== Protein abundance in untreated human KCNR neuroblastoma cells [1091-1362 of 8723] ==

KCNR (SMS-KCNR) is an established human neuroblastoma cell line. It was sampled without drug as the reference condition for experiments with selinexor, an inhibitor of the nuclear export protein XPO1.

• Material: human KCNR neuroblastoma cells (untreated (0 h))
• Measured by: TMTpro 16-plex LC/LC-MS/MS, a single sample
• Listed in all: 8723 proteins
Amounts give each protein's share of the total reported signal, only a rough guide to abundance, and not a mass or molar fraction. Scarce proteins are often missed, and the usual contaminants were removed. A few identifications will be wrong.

rank	gene	accession	protein name	amount (%)
1091	TBCE	Q15813	Tubulin-specific chaperone E	0.014
1092	HMGN4	O00479	High mobility group nucleosome-binding domain-containing protein 4	0.014
1093	VPS29	Q9UBQ0	Vacuolar protein sorting-associated protein 29	0.014
1094	DLST	P36957	Dihydrolipoyllysine-residue succinyltransferase component of 2-oxoglutarate dehydrogenase complex, mitochondrial	0.014
1095	CKMT1A	P12532	Creatine kinase U-type, mitochondrial	0.014
1096	COPG1	Q9Y678	Coatomer subunit gamma-1	0.014
1097	GCN1L1	A0A024RBS1	GCN1 general control of amino-acid synthesis 1-like 1 (Yeast), isoform CRA_b	0.014
1098	SLC25A12	O75746	Electrogenic aspartate/glutamate antiporter SLC25A12, mitochondrial	0.014
1099	DDX3Y	O15523	ATP-dependent RNA helicase DDX3Y	0.014
1100	HEATR1	Q9H583	HEAT repeat-containing protein 1	0.014
1101	WUGSC	O95014	HCG15392, isoform CRA_b	0.014
1102	B4DMH3	B4DMH3	Coronin	0.014
1103	ATXN2L	Q8WWM7	Ataxin-2-like protein	0.014
1104	CORO1C	Q9ULV4	Coronin-1C	0.014
1105	TMPO	P42166	Lamina-associated polypeptide 2, isoform alpha	0.014
1106	NUP153	P49790	Nuclear pore complex protein Nup153	0.014
1107	PCNP	Q8WW12	PEST proteolytic signal-containing nuclear protein	0.014
1108	GPX1	P07203	Glutathione peroxidase 1	0.014
1109	DCTN2	Q13561	Dynactin subunit 2	0.014
1110	B4DTK3	B4DTK3	cDNA FLJ57891, highly similar to Tropomyosin beta chain	0.014
1111	C1QBP	Q07021	Complement component 1 Q subcomponent-binding protein, mitochondrial	0.014
1112	APEX1	P27695	DNA repair nuclease/redox regulator APEX1	0.014
1113	PSMC3	P17980	26S proteasome regulatory subunit 6A	0.014
1114	RBM26	Q5T8P6	RNA-binding protein 26	0.014
1115	DIS3	Q9Y2L1	Exosome complex exonuclease RRP44	0.014
1116	GNA12	Q03113	Guanine nucleotide-binding protein subunit alpha-12	0.014
1117	NDUFS1	P28331	NADH-ubiquinone oxidoreductase 75 kDa subunit, mitochondrial	0.014
1118	PSMD1	Q99460	26S proteasome non-ATPase regulatory subunit 1	0.014
1119	MLEC	Q14165	Malectin	0.014
1120	EIF3G	O75821	Eukaryotic translation initiation factor 3 subunit G	0.014
1121	NDUFA12	Q9UI09	NADH dehydrogenase [ubiquinone] 1 alpha subcomplex subunit 12	0.014
1122	RANGAP1	P46060	Ran GTPase-activating protein 1	0.014
1123	B3KPS6	B3KPS6	Tyrosine-protein kinase	0.014
1124	NUP62	P37198	Nuclear pore glycoprotein p62	0.014
1125	DDX19B	Q9UMR2	ATP-dependent RNA helicase DDX19B	0.014
1126	ALDH16A1	Q8IZ83	Aldehyde dehydrogenase family 16 member A1	0.014
1127	SMAD5	Q99717	Mothers against decapentaplegic homolog 5	0.014
1128	PPP5C	P53041	Serine/threonine-protein phosphatase 5	0.014
1129	SP100	P23497	Nuclear autoantigen Sp-100	0.014
1130	ATRX	P46100	Transcriptional regulator ATRX	0.014
1131	RAI14	Q9P0K7	Ankycorbin	0.014
1132	DDX23	Q9BUQ8	Probable ATP-dependent RNA helicase DDX23	0.014
1133	DNM1	Q05193	Dynamin-1	0.014
1134	EIF5B	O60841	Eukaryotic translation initiation factor 5B	0.014
1135	PSMA6	P60900	Proteasome subunit alpha type-6	0.014
1136	COX6C	P09669	Cytochrome c oxidase subunit 6C	0.014
1137	GCN1	Q92616	Stalled ribosome sensor GCN1	0.014
1138	ATF1	P18846	Cyclic AMP-dependent transcription factor ATF-1	0.014
1139	GRB2	P62993	Growth factor receptor-bound protein 2	0.014
1140	TLN2	Q9Y4G6	Talin-2	0.014
1141	TEX10	Q9NXF1	Testis-expressed protein 10	0.014
1142	SLTM	Q9NWH9	SAFB-like transcription modulator	0.014
1143	TNPO2	O14787	Transportin-2	0.014
1144	AP1B1	Q10567	AP-1 complex subunit beta-1	0.014
1145	TOMM34	Q15785	Mitochondrial import receptor subunit TOM34	0.014
1146	PTBP1	A0A0U1RRM4	Polypyrimidine tract-binding protein 1	0.014
1147	EIF5A	P63241	Eukaryotic translation initiation factor 5A-1	0.014
1148	RRP1	P56182	Ribosomal RNA processing protein 1 homolog A	0.014
1149	RAB13	P51153	Ras-related protein Rab-13	0.014
1150	DDX19A	Q9NUU7	ATP-dependent RNA helicase DDX19A	0.014
1151	UGGT1	Q9NYU2	UDP-glucose:glycoprotein glucosyltransferase 1	0.014
1152	SMAD1	Q15797	Mothers against decapentaplegic homolog 1	0.014
1153	MRPL19	P49406	Large ribosomal subunit protein bL19m	0.014
1154	MYL12B	O14950	Myosin regulatory light chain 12B	0.014
1155	RBM39	Q14498	RNA-binding protein 39	0.013
1156	JPT1	Q9UK76	Jupiter microtubule associated homolog 1	0.013
1157	UBE2O	Q9C0C9	(E3-independent) E2 ubiquitin-conjugating enzyme	0.013
1158	SON	P18583	Protein SON	0.013
1159	HSP90AA4P	Q58FG1	Putative heat shock protein HSP 90-alpha A4	0.013
1160	DDX54	Q8TDD1	ATP-dependent RNA helicase DDX54	0.013
1161	UBXN1	Q04323	UBX domain-containing protein 1	0.013
1162	ENOPH1	Q9UHY7	Enolase-phosphatase E1	0.013
1163	CTNNB1	P35222	Catenin beta-1	0.013
1164	GABARAPL1	Q9H0R8	Gamma-aminobutyric acid receptor-associated protein-like 1	0.013
1165	PLAA	Q9Y263	Phospholipase A-2-activating protein	0.013
1166	RRP1B	Q14684	Ribosomal RNA processing protein 1 homolog B	0.013
1167	LSM14A	Q8ND56	Protein LSM14 homolog A	0.013
1168	PLPBP	O94903	Pyridoxal phosphate homeostasis protein	0.013
1169	SMC4	Q9NTJ3	Structural maintenance of chromosomes protein 4	0.013
1170	MCTS1	Q9ULC4	Malignant T-cell-amplified sequence 1	0.013
1171	AP2A1	O95782	AP-2 complex subunit alpha-1	0.013
1172	CTNND1	O60716	Catenin delta-1	0.013
1173	NCKAP1	Q9Y2A7	Nck-associated protein 1	0.013
1174	CRNKL1	Q9BZJ0	Crooked neck-like protein 1	0.013
1175	SLC9A3R1_72744856_401aa	SLC9A3R1_72744856_401aa		0.013
1176	CSTF2	P33240	Cleavage stimulation factor subunit 2	0.013
1177	FUS	P35637	RNA-binding protein FUS	0.013
1178	UTP15	Q8TED0	U3 small nucleolar RNA-associated protein 15 homolog	0.013
1179	NUP58	Q9BVL2	Nucleoporin p58/p45	0.013
1180	PACSIN2	Q9UNF0	Protein kinase C and casein kinase substrate in neurons protein 2	0.013
1181	EMILIN1	Q9Y6C2	EMILIN-1	0.013
1182	GATAD2B	Q8WXI9	Transcriptional repressor p66-beta	0.013
1183	PPM1A	P35813	Protein phosphatase 1A	0.013
1184	ATP6V0D1	P61421	V-type proton ATPase subunit d 1	0.013
1185	HMGN1_40720923_127aa	HMGN1_40720923_127aa		0.013
1186	CSDE1	O75534	Cold shock domain-containing protein E1	0.013
1187	TROPH	D4YW74	Polytrophin	0.013
1188	UBE2E3	Q969T4	Ubiquitin-conjugating enzyme E2 E3	0.013
1189	SCAMP3	O14828	Secretory carrier-associated membrane protein 3	0.013
1190	IRF2BP1	Q8IU81	Interferon regulatory factor 2-binding protein 1	0.013
1191	MOGS	Q13724	Mannosyl-oligosaccharide glucosidase	0.013
1192	NUP210	Q8TEM1	Nuclear pore membrane glycoprotein 210	0.013
1193	ASNS	P08243	Asparagine synthetase [glutamine-hydrolyzing]	0.013
1194	GABARAP	O95166	Gamma-aminobutyric acid receptor-associated protein	0.013
1195	ADAR	P55265	Double-stranded RNA-specific adenosine deaminase	0.013
1196	CUL3	Q13618	Cullin-3	0.013
1197	LAP3	P28838	Cytosol aminopeptidase	0.013
1198	B4DKN9	B4DKN9	cDNA FLJ57740, highly similar to Transforming protein RhoA	0.013
1199	HMGN1	P05114	Non-histone chromosomal protein HMG-14	0.013
1200	MYL6	P60660	Myosin light polypeptide 6	0.013
1201	DST	Q03001	Dystonin	0.013
1202	CPLX2	Q6PUV4	Complexin-2	0.013
1203	TPT1	P13693	Translationally-controlled tumor protein	0.013
1204	DIAPH1	O60610	Protein diaphanous homolog 1	0.013
1205	RAB12	A0A3B3ITT1	Ras-related protein Rab-12	0.013
1206	RPS20	P60866	Small ribosomal subunit protein uS10	0.013
1207	ACAT1	P24752	Acetyl-CoA acetyltransferase, mitochondrial	0.013
1208	NIT2	Q9NQR4	Omega-amidase NIT2	0.013
1209	NUCB1	Q02818	Nucleobindin-1	0.013
1210	DYNC1I1	O14576	Cytoplasmic dynein 1 intermediate chain 1	0.013
1211	ZC3H11A	O75152	Zinc finger CCCH domain-containing protein 11A	0.013
1212	STOML2	Q9UJZ1	Stomatin-like protein 2, mitochondrial	0.013
1213	RBBP6	Q7Z6E9	E3 ubiquitin-protein ligase RBBP6	0.013
1214	WDR1	O75083	WD repeat-containing protein 1	0.013
1215	UTP4	Q969X6	U3 small nucleolar RNA-associated protein 4 homolog	0.013
1216	CLUH	A0A494C0R8	Clustered mitochondria protein homolog	0.013
1217	ABCF1	Q8NE71	ATP-binding cassette sub-family F member 1	0.013
1218	AP2A2	O94973	AP-2 complex subunit alpha-2	0.013
1219	A0A096LPI6	A0A096LPI6	Utp12 domain-containing protein	0.013
1220	MYL6B	P14649	Myosin light chain 6B	0.013
1221	ARL3	P36405	ADP-ribosylation factor-like protein 3	0.013
1222	SMARCE1	Q969G3	SWI/SNF-related matrix-associated actin-dependent regulator of chromatin subfamily E member 1	0.013
1223	CLNS1A	P54105	Methylosome subunit pICln	0.013
1224	PSME1	Q06323	Proteasome activator complex subunit 1	0.013
1225	RACGAP1	Q9H0H5	Rac GTPase-activating protein 1	0.013
1226	GATD3	P0DPI2	Glutamine amidotransferase-like class 1 domain-containing protein 3, mitochondrial	0.013
1227	ASH2L	Q9UBL3	Set1/Ash2 histone methyltransferase complex subunit ASH2	0.013
1228	RBMXL2	O75526	RNA-binding motif protein, X-linked-like-2	0.013
1229	CDC37	Q16543	Hsp90 co-chaperone Cdc37	0.013
1230	NEDD8-MDP1	E9PL57	NEDD8	0.013
1231	DARS2	Q6PI48	Aspartate--tRNA ligase, mitochondrial	0.013
1232	TMED10	P49755	Transmembrane emp24 domain-containing protein 10	0.013
1233	PRRC2C	Q9Y520	Protein PRRC2C	0.013
1234	SRRM2	Q9UQ35	Serine/arginine repetitive matrix protein 2	0.013
1235	ACTL6B	O94805	Actin-like protein 6B	0.013
1236	RFC2	P35250	Replication factor C subunit 2	0.013
1237	CLTCL1	P53675	Clathrin heavy chain 2	0.013
1238	NDUFA6	P56556	NADH dehydrogenase [ubiquinone] 1 alpha subcomplex subunit 6	0.013
1239	SMARCA2	P51531	SWI/SNF-related matrix-associated actin-dependent regulator of chromatin subfamily A member 2	0.013
1240	ACTL6A	O96019	Actin-like protein 6A	0.012
1241	HPRT1	P00492	Hypoxanthine-guanine phosphoribosyltransferase	0.012
1242	SFXN1	Q9H9B4	Sideroflexin-1	0.012
1243	RFTN1	Q14699	Raftlin	0.012
1244	STAG1	Q8WVM7	Cohesin subunit SA-1	0.012
1245	PMPCB	O75439	Mitochondrial-processing peptidase subunit beta	0.012
1246	RAB18	Q9NP72	Ras-related protein Rab-18	0.012
1247	UQCRFS1P1	P0C7P4	Putative cytochrome b-c1 complex subunit Rieske-like protein 1	0.012
1248	ATP6V1E1	P36543	V-type proton ATPase subunit E 1	0.012
1249	ZNF207	O43670	BUB3-interacting and GLEBS motif-containing protein ZNF207	0.012
1250	IRGQ_44079609_297aa	IRGQ_44079609_297aa		0.012
1251	RRS1	Q15050	Ribosome biogenesis regulatory protein homolog	0.012
1252	RPL26L1	Q9UNX3	Ribosomal protein uL24-like	0.012
1253	DNAJC7	Q99615	DnaJ homolog subfamily C member 7	0.012
1254	PABPN1	Q86U42	Polyadenylate-binding protein 2	0.012
1255	NOL10	Q9BSC4	Nucleolar protein 10	0.012
1256	SDHB	P21912	Succinate dehydrogenase [ubiquinone] iron-sulfur subunit, mitochondrial	0.012
1257	SEC22B	O75396	Vesicle-trafficking protein SEC22b	0.012
1258	ARHGAP20	Q9P2F6	Rho GTPase-activating protein 20	0.012
1259	ALCAM	Q13740	CD166 antigen	0.012
1260	DCK	P27707	Deoxycytidine kinase	0.012
1261	OAT	P04181	Ornithine aminotransferase, mitochondrial	0.012
1262	AUP1	Q9Y679	Lipid droplet-regulating VLDL assembly factor AUP1	0.012
1263	MRPL18	Q9H0U6	Large ribosomal subunit protein uL18m	0.012
1264	LDAH	Q9H6V9	Lipid droplet-associated hydrolase	0.012
1265	RAB18_27793271_170aa	RAB18_27793271_170aa		0.012
1266	NHLRC2	Q8NBF2	NHL repeat-containing protein 2	0.012
1267	FMNL2	Q96PY5	Formin-like protein 2	0.012
1268	ANK2	A0A5F9ZGY3	Ankyrin-2	0.012
1269	NOL7	Q9UMY1	U3 small nucleolar RNA-associated protein NOL7	0.012
1270	HMGB2	P26583	High mobility group protein B2	0.012
1271	BZW1	Q7L1Q6	eIF5-mimic protein 2	0.012
1272	DDC	A0A3S6CJ90	Aromatic-L-amino-acid decarboxylase isoform 11	0.012
1273	B4DPL5	B4DPL5	cDNA FLJ51517, moderately similar to Aromatic-L-amino-acid decarboxylase	0.012
1274	ATXN2	Q99700	Ataxin-2	0.012
1275	SCG3	Q8WXD2	Secretogranin-3	0.012
1276	TTC1	Q99614	Tetratricopeptide repeat protein 1	0.012
1277	CPSF7	Q8N684	Cleavage and polyadenylation specificity factor subunit 7	0.012
1278	TIMM44	O43615	Mitochondrial import inner membrane translocase subunit TIM44	0.012
1279	UBR4	Q5T4S7	E3 ubiquitin-protein ligase UBR4	0.012
1280	ISOC1	Q96CN7	Isochorismatase domain-containing protein 1	0.012
1281	THOP1	P52888	Thimet oligopeptidase	0.012
1282	TRA2B	P62995	Transformer-2 protein homolog beta	0.012
1283	PMPCA	Q10713	Mitochondrial-processing peptidase subunit alpha	0.012
1284	PTCD3	Q96EY7	Small ribosomal subunit protein mS39	0.012
1285	DCXR	Q7Z4W1	L-xylulose reductase	0.012
1286	PPP2R5D	Q14738	Serine/threonine-protein phosphatase 2A 56 kDa regulatory subunit delta isoform	0.012
1287	RRP36	Q96EU6	Ribosomal RNA processing protein 36 homolog	0.012
1288	ATP6V1C1	P21283	V-type proton ATPase subunit C 1	0.012
1289	ARHGEF2	A0A5F9ZI21	Guanine nucleotide exchange factor H1	0.012
1290	PSMA5	P28066	Proteasome subunit alpha type-5	0.012
1291	AP3B1	O00203	AP-3 complex subunit beta-1	0.012
1292	SYN1	P17600	Synapsin-1	0.012
1293	UQCRFS1	P47985	Cytochrome b-c1 complex subunit Rieske, mitochondrial	0.012
1294	AIDA	Q96BJ3	Axin interactor, dorsalization-associated protein	0.012
1295	RBPJ	Q06330	Recombining binding protein suppressor of hairless	0.012
1296	DHCR24	Q15392	Delta(24)-sterol reductase	0.012
1297	TWNK	Q96RR1	Twinkle mtDNA helicase	0.012
1298	AP2B1	P63010	AP-2 complex subunit beta	0.012
1299	MRPL24	Q96A35	Large ribosomal subunit protein uL24m	0.012
1300	NFIB	O00712	Nuclear factor 1 B-type	0.012
1301	MAOA	P21397	Amine oxidase [flavin-containing] A	0.012
1302	CEBPZ	Q03701	CCAAT/enhancer-binding protein zeta	0.012
1303	POLR1E	Q9GZS1	DNA-directed RNA polymerase I subunit RPA49	0.012
1304	OXCT1	P55809	Succinyl-CoA:3-ketoacid coenzyme A transferase 1, mitochondrial	0.012
1305	UBE2L3	P68036	Ubiquitin-conjugating enzyme E2 L3	0.012
1306	FUBP3	Q96I24	Far upstream element-binding protein 3	0.012
1307	GSN	P06396	Gelsolin	0.012
1308	DDT	P30046	D-dopachrome decarboxylase	0.012
1309	UBE2E1	P51965	Ubiquitin-conjugating enzyme E2 E1	0.012
1310	PPP3CB	P16298	Serine/threonine-protein phosphatase 2B catalytic subunit beta isoform	0.012
1311	OGDHL	Q9ULD0	2-oxoglutarate dehydrogenase-like, mitochondrial	0.012
1312	UBAP2L	Q14157	Ubiquitin-associated protein 2-like	0.012
1313	RPL37A	P61513	Large ribosomal subunit protein eL43	0.012
1314	REXO2	Q9Y3B8	Oligoribonuclease, mitochondrial	0.012
1315	HNRNPUL1	Q9BUJ2	Heterogeneous nuclear ribonucleoprotein U-like protein 1	0.012
1316	ACTR1B	P42025	Beta-centractin	0.012
1317	EXOC1	Q9NV70	Exocyst complex component 1	0.012
1318	PUM3	Q15397	Pumilio homolog 3	0.012
1319	OGDH	Q02218	2-oxoglutarate dehydrogenase complex component E1	0.012
1320	NIFK	Q9BYG3	MKI67 FHA domain-interacting nucleolar phosphoprotein	0.012
1321	GLYR1	Q49A26	Cytokine-like nuclear factor N-PAC	0.012
1322	POR	P16435	NADPH--cytochrome P450 reductase	0.012
1323	ACTR1A	P61163	Alpha-centractin	0.012
1324	POLR2A	P24928	DNA-directed RNA polymerase II subunit RPB1	0.012
1325	IK	Q13123	Protein Red	0.012
1326	SYT1	P21579	Synaptotagmin-1	0.012
1327	BMS1	Q14692	Ribosome biogenesis protein BMS1 homolog	0.012
1328	MRPS28	Q9Y2Q9	Small ribosomal subunit protein bS1m	0.012
1329	TRIP13	Q15645	Pachytene checkpoint protein 2 homolog	0.012
1330	TIMM8B	Q9Y5J9	Mitochondrial import inner membrane translocase subunit Tim8 B	0.012
1331	BDH2	Q9BUT1	Dehydrogenase/reductase SDR family member 6	0.012
1332	PDK3	Q15120	[Pyruvate dehydrogenase (acetyl-transferring)] kinase isozyme 3, mitochondrial	0.012
1333	IGF2BP3	O00425	Insulin-like growth factor 2 mRNA-binding protein 3	0.012
1334	CUTA	O60888	Protein CutA	0.011
1335	ANXA11	P50995	Annexin A11	0.011
1336	FERMT2	Q96AC1	Fermitin family homolog 2	0.011
1337	PCBP4	P57723	Poly(rC)-binding protein 4	0.011
1338	HNRNPCL1	O60812	Heterogeneous nuclear ribonucleoprotein C-like 1	0.011
1339	WDR3	Q9UNX4	WD repeat-containing protein 3	0.011
1340	CDK1	P06493	Cyclin-dependent kinase 1	0.011
1341	NCBP1	Q09161	Nuclear cap-binding protein subunit 1	0.011
1342	MAGI3	Q5TCQ9	Membrane-associated guanylate kinase, WW and PDZ domain-containing protein 3	0.011
1343	TMED4	Q7Z7H5	Transmembrane emp24 domain-containing protein 4	0.011
1344	UFC1	Q9Y3C8	Ubiquitin-fold modifier-conjugating enzyme 1	0.011
1345	TSG101	Q99816	Tumor susceptibility gene 101 protein	0.011
1346	GFM1	Q96RP9	Elongation factor G, mitochondrial	0.011
1347	PSMB2	P49721	Proteasome subunit beta type-2	0.011
1348	RBM34	P42696	RNA-binding protein 34	0.011
1349	RO60	P10155	RNA-binding protein RO60	0.011
1350	NSRP1	Q9H0G5	Nuclear speckle splicing regulatory protein 1	0.011
1351	CNRIP1	Q96F85	CB1 cannabinoid receptor-interacting protein 1	0.011
1352	MAPRE3	Q9UPY8	Microtubule-associated protein RP/EB family member 3	0.011
1353	NDUFV1	P49821	NADH dehydrogenase [ubiquinone] flavoprotein 1, mitochondrial	0.011
1354	NUP133	Q8WUM0	Nuclear pore complex protein Nup133	0.011
1355	DCPS	Q96C86	m7GpppX diphosphatase	0.011
1356	SKIC3	Q6PGP7	Superkiller complex protein 3	0.011
1357	MRPL3	H0Y9G6	39S ribosomal protein L3, mitochondrial	0.011
1358	UGP2	Q16851	UTP--glucose-1-phosphate uridylyltransferase	0.011
1359	NDUFS4	O43181	NADH dehydrogenase [ubiquinone] iron-sulfur protein 4, mitochondrial	0.011
1360	WBP2	Q969T9	WW domain-binding protein 2	0.011
1361	IMPA1	P29218	Inositol monophosphatase 1	0.011
1362	REEP5	Q00765	Receptor expression-enhancing protein 5	0.011